Homo sapiens TSGA13 Testis-specific gene 13 protein

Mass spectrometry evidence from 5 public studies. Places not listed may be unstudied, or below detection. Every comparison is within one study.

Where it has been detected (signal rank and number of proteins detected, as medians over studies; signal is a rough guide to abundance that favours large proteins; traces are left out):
* decidua: no. 480 of 1900 (1 study)
* urinary bladder: no. 570 of 1600 (1 study)
* testis: no. 1000 of 2000 (1 study)
* sperm: no. 3100 of 6800 (2 studies, 2400 to 3800)